**50S ribosomal protein L15 (rpl15), Haloferax volcanii**

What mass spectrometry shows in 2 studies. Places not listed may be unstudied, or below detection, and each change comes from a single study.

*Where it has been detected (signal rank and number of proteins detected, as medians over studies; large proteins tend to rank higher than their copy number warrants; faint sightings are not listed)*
* cultured cells: rank 43 of 2200 (1 study)

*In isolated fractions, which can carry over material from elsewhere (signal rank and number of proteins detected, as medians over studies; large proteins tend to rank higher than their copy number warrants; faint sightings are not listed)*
* cultured cells, membranes: rank 73 of 2200 (1 study)
* cultured cells, soluble fraction: rank 250 of 2200 (1 study)